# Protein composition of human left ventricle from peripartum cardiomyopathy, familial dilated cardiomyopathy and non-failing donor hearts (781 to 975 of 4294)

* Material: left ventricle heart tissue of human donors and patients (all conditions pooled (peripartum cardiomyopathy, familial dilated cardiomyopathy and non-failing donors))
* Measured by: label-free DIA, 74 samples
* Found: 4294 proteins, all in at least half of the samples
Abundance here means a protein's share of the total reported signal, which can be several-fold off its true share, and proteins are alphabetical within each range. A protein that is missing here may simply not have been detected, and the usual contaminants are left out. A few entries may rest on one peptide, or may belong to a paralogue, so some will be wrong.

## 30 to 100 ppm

| Gene name | Protein |
| --- | --- |
| ACAA1 | 3-ketoacyl-CoA thiolase, peroxisomal |
| ACAD8 | Isobutyryl-CoA dehydrogenase, mitochondrial |
| ACTR3 | Actin-related protein 3 |
| ADHFE1 | Hydroxyacid-oxoacid transhydrogenase, mitochondrial |
| ADIPOQ | Adiponectin |
| AGK | Acylglycerol kinase, mitochondrial |
| AGT | Angiotensinogen |
| AHSA1 | Activator of 90 kDa heat shock protein ATPase homolog 1 |
| ALAD | Delta-aminolevulinic acid dehydratase |
| ANKRD1 | Ankyrin repeat domain-containing protein 1 |
| ANXA1 | Annexin A1 |
| ANXA7 | Annexin A7 |
| AOC3 | Amine oxidase [copper-containing] 3 |
| APOA4 | Apolipoprotein A-IV |
| APOC1 | Apolipoprotein C-I |
| APOC3 | Apolipoprotein C-III |
| APOOL | MICOS complex subunit MIC27 |
| ARHGDIA | Rho GDP-dissociation inhibitor 1 |
| ARHGDIB | Rho GDP-dissociation inhibitor 2 |
| ARL3 | ADP-ribosylation factor-like protein 3 |
| ARPC4 | Actin-related protein 2/3 complex subunit 4 |
| ATPAF1 | ATP synthase mitochondrial F1 complex assembly factor 1 |
| BCAT2 | Branched-chain-amino-acid aminotransferase, mitochondrial |
| BZW2 | eIF5-mimic protein 1 |
| CA3 | Carbonic anhydrase 3 |
| CACNA2D1 | Voltage-dependent calcium channel subunit alpha-2/delta-1 |
| CALD1 | Caldesmon |
| CAPN2 | Calpain-2 catalytic subunit |
| CAPZB | F-actin-capping protein subunit beta |
| CAT | Catalase |
| CD151 | CD151 antigen |
| CD81 | CD81 antigen |
| CDC37 | Hsp90 co-chaperone Cdc37 |
| CISD2 | CDGSH iron-sulfur domain-containing protein 2 |
| CKAP4 | Cytoskeleton-associated protein 4 |
| CLTB | Clathrin light chain B |
| CLTC | Clathrin heavy chain 1 |
| CNBP | CCHC-type zinc finger nucleic acid binding protein |
| COA3 | Cytochrome c oxidase assembly factor 3 homolog, mitochondrial |
| COL4A1/COL4A5 | Collagen alpha-1(IV) chain |
| COQ6 | Ubiquinone biosynthesis monooxygenase COQ6, mitochondrial |
| COQ7 | NADPH-dependent 3-demethoxyubiquinone 3-hydroxylase, mitochondrial |
| CPNE3/CPNE6/CPNE4/… | Copine-3 |
| CRMP1/DPYSL3/DPYSL2 | Dihydropyrimidinase-related protein 1 |
| CTNNA3 | Catenin alpha-3 |
| CZIB | CXXC motif containing zinc binding protein |
| DDAH1/DDAH2 | N(G),N(G)-dimethylarginine dimethylaminohydrolase 1 |
| DNAJA3 | DnaJ homolog subfamily A member 3, mitochondrial |
| DNAJB4 | DnaJ homolog subfamily B member 4 |
| DNM1L | Dynamin-1-like protein |
| DPT | Dermatopontin |
| ECHDC3 | Enoyl-CoA hydratase domain-containing protein 3, mitochondrial |
| EEF1G | Elongation factor 1-gamma |
| EIF4A2 | Eukaryotic initiation factor 4A-II |
| ELOB | Elongin-B |
| ENPP4 | Bis(5'-adenosyl)-triphosphatase ENPP4 |
| EPRS1 | Bifunctional glutamate/proline--tRNA ligase |
| F2 | Prothrombin |
| F9 | Coagulation factor IX |
| FAHD2A | Oxaloacetate tautomerase FAHD2A, mitochondrial |
| FBLN1 | Fibulin-1 |
| FKBP3 | Peptidyl-prolyl cis-trans isomerase FKBP3 |
| FXN | Frataxin, mitochondrial |
| GHITM | Growth hormone-inducible transmembrane protein |
| GNB1/GNB2/GNB4 | Guanine nucleotide-binding protein G(I)/G(S)/G(T) subunit beta-1 |
| GPX1 | Glutathione peroxidase 1 |
| GPX4 | Phospholipid hydroperoxide glutathione peroxidase GPX4 |
| HEXB | Beta-hexosaminidase subunit beta |
| HLA-A | HLA class I histocompatibility antigen, A alpha chain |
| HNRNPA3 | Heterogeneous nuclear ribonucleoprotein A3 |
| HNRNPC | Heterogeneous nuclear ribonucleoproteins C1/C2 |
| HNRNPH1 | Heterogeneous nuclear ribonucleoprotein H |
| HNRNPU | Heterogeneous nuclear ribonucleoprotein U |
| HSP90AB4P | Putative heat shock protein HSP 90-beta 4 |
| HSPA2 | Heat shock-related 70 kDa protein 2 |
| IAH1 | Isoamyl acetate-hydrolyzing esterase 1 homolog |
| IBA57 | Iron-sulfur cluster assembly factor IBA57, mitochondrial |
| IGHM | Immunoglobulin heavy constant mu |
| IGHV3-15/IGHV3-73/IGHV3-72 | Immunoglobulin heavy variable 3-15 |
| IGHV3-43/IGHV3-20/IGHV3-13/… | Immunoglobulin heavy variable 3-43 |
| IGKV1D-33/IGKV1-33 | Immunoglobulin kappa variable 1D-33 |
| ILK | Scaffold protein ILK |
| ITIH2 | Inter-alpha-trypsin inhibitor heavy chain H2 |
| LAMA2 | Laminin subunit alpha-2 |
| LAMB1 | Laminin subunit beta-1 |
| LASP1 | LIM and SH3 domain protein 1 |
| LONP2 | Lon protease homolog 2, peroxisomal |
| LPP | Lipoma-preferred partner |
| LRRC47 | Leucine-rich repeat-containing protein 47 |
| LYPLA1 | Acyl-protein thioesterase 1 |
| LYPLAL1 | Lysophospholipase-like protein 1 |
| MAP1LC3A | Microtubule-associated protein 1 light chain 3 alpha |
| MAP2K1 | Dual specificity mitogen-activated protein kinase kinase 1 |
| MCAM | Cell surface glycoprotein MUC18 |
| ME2 | NAD-dependent malic enzyme, mitochondrial |
| MIX23 | Protein MIX23 |
| MMUT | Methylmalonyl-CoA mutase, mitochondrial |
| MSN | Moesin |
| MT-ND4 | NADH-ubiquinone oxidoreductase chain 4 |
| MT-ND5 | NADH-ubiquinone oxidoreductase chain 5 |
| MTCH2 | Mitochondrial carrier homolog 2 |
| MTPN | Myotrophin |
| MYO1C | Unconventional myosin-Ic |
| NAP1L1/NAP1L4 | Nucleosome assembly protein 1-like 1 |
| NCEH1 | Neutral cholesterol ester hydrolase 1 |
| NDRG4 | Protein NDRG4 |
| NRAP | Nebulin-related-anchoring protein |
| NSFL1C | NSFL1 cofactor p47 |
| OLA1 | Obg-like ATPase 1 |
| PACSIN3 | Protein kinase C and casein kinase substrate in neurons protein 3 |
| PALM2AKAP2 | PALM2-AKAP2 fusion protein |
| PCBD2 | Pterin-4-alpha-carbinolamine dehydratase 2 |
| PCBP2 | Poly(rC)-binding protein 2 |
| PCBP3/PCBP2 | Poly(rC)-binding protein 3 |
| PCYOX1 | Prenylcysteine oxidase 1 |
| PDCD6IP | Programmed cell death 6-interacting protein |
| PDK1 | [Pyruvate dehydrogenase (acetyl-transferring)] kinase isozyme 1, mitochondrial |
| PDXK | Pyridoxal kinase |
| PEA15 | Astrocytic phosphoprotein PEA-15 |
| PFDN6 | Prefoldin subunit 6 |
| PHKA2 | Phosphorylase b kinase regulatory subunit alpha, liver isoform |
| POPDC1 | Popeye domain-containing protein 1 |
| PPA1 | Inorganic pyrophosphatase |
| PREP | Prolyl endopeptidase |
| PRKAA2 | 5'-AMP-activated protein kinase catalytic subunit alpha-2 |
| PRKAR2A/PRKAR2B | cAMP-dependent protein kinase type II-alpha regulatory subunit |
| PRKCSH | Glucosidase 2 subunit beta |
| PSMA1 | Proteasome subunit alpha type-1 |
| PSMA4 | Proteasome subunit alpha type-4 |
| PSMA6 | Proteasome subunit alpha type-6 |
| PSMA7 | Proteasome subunit alpha type-7 |
| PSMB1 | Proteasome subunit beta type-1 |
| PSMC2 | 26S proteasome regulatory subunit 7 |
| PSMC3 | 26S proteasome regulatory subunit 6A |
| PSMD9 | 26S proteasome non-ATPase regulatory subunit 9 |
| PTGES3 | Prostaglandin E synthase 3 |
| PURA | Transcriptional activator protein Pur-alpha |
| RAB11B | Ras-related protein Rab-11B |
| RAB15 | Ras-related protein Rab-15 |
| RAB21 | Ras-related protein Rab-21 |
| RAB5A/RAB5C/RAB5B | Ras-related protein Rab-5A |
| RAC2/RAC1 | Ras-related C3 botulinum toxin substrate 2 |
| RAD23A | UV excision repair protein RAD23 homolog A |
| RBM3 | RNA-binding protein 3 |
| REXO2 | Oligoribonuclease, mitochondrial |
| RMDN1 | Regulator of microtubule dynamics protein 1 |
| RPL18 | Large ribosomal subunit protein eL18 |
| RPL23A | Large ribosomal subunit protein uL23 |
| RPL27A | Large ribosomal subunit protein uL15 |
| RPL4 | Large ribosomal subunit protein uL4 |
| RPS10 | Small ribosomal subunit protein eS10 |
| RPS12 | Small ribosomal subunit protein eS12 |
| RPS19 | Small ribosomal subunit protein eS19 |
| RPS21 | Small ribosomal subunit protein eS21 |
| RPS8 | Small ribosomal subunit protein eS8 |
| RPS9 | Small ribosomal subunit protein uS4 |
| RRAS | Ras-related protein R-Ras |
| RYR2 | Ryanodine receptor 2 |
| S100A11 | Protein S100-A11 |
| SDHD | Succinate dehydrogenase [ubiquinone] cytochrome b small subunit, mitochondrial |
| SEPTIN7 | Septin-7 |
| SERBP1 | SERPINE1 mRNA-binding protein 1 |
| SERPINB1 | Leukocyte elastase inhibitor |
| SFXN1 | Sideroflexin-1 |
| SGCB | Beta-sarcoglycan |
| SH3BGR | SH3 domain-binding glutamic acid-rich protein |
| SLC25A13 | Electrogenic aspartate/glutamate antiporter SLC25A13, mitochondrial |
| SLC25A6 | ADP/ATP translocase 3 |
| SLC4A1 | Band 3 anion transport protein |
| SLC8A1 | Sodium/calcium exchanger 1 |
| SPR | Sepiapterin reductase |
| SPTBN2/SPTB/SPTBN1 | Spectrin beta chain, non-erythrocytic 2 |
| SSPN | Sarcospan |
| STOML2 | Stomatin-like protein 2, mitochondrial |
| SUB1 | Activated RNA polymerase II transcriptional coactivator p15 |
| TALDO1 | Transaldolase |
| TANGO2 | Transport and Golgi organization protein 2 homolog |
| TBCA | Tubulin-specific chaperone A |
| TKT | Transketolase |
| TMEM65 | Transmembrane protein 65 |
| TMPO | Lamina-associated polypeptide 2, isoforms beta/gamma |
| TMSB4X | Thymosin beta-4 |
| TNNI1 | Troponin I, slow skeletal muscle |
| TNS1 | Tensin-1 |
| TOMM20 | Mitochondrial import receptor subunit TOM20 homolog |
| TPD52L2 | Tumor protein D54 |
| TRDN | Triadin |
| UBE2D2 | Ubiquitin-conjugating enzyme E2 D2 |
| UBE2I | SUMO-conjugating enzyme UBC9 |
| UBE2M | NEDD8-conjugating enzyme Ubc12 |
| UBQLN4/UBQLN1 | Ubiquilin-4 |
| USP5 | Ubiquitin carboxyl-terminal hydrolase 5 |
| VAT1 | Synaptic vesicle membrane protein VAT-1 homolog |
| VCAN | Versican core protein |
| WDR17 | WD repeat-containing protein 17 |